== Os01g0715800 (Os01g0715800 protein) in Oryza sativa ==

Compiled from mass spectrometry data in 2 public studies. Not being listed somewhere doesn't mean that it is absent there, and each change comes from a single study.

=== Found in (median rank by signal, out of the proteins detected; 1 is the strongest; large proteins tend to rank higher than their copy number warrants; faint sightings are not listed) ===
seed | rank 3200 of 6000 (1 study)
leaf | rank 5200 of 7800 (1 study)

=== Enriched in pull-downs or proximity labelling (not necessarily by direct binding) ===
pull-downs from native extracts of 2-week-old rice seedlings | pull-down from GPX1-overexpressing line vs wild type | 3.3-fold (n=3)

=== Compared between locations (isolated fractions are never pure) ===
Oryza sativa | seed vs leaf | 1.8-fold higher (n=3)